**pepB (Peptidase B), Vibrio parahaemolyticus**

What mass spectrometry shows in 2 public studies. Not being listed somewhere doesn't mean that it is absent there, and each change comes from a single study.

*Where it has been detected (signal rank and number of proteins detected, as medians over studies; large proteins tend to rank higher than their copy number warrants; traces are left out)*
- cultured cells [no. 250 of 2200 (1 study)]
- biofilm [no. 690 of 1600 (1 study)]

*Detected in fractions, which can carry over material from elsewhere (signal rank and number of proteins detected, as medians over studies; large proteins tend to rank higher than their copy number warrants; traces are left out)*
- cultured cells, culture medium [no. 220 of 790 (1 study)]

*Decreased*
- Δhcp2 (inactive T6SS2) vs hcp2 intact, both Δhcp1 — culture medium of Vibrio parahaemolyticus RIMD 2210633 Δhcp1 expressing TfoX, grown in LB with arabinose — 2.4x (n=3)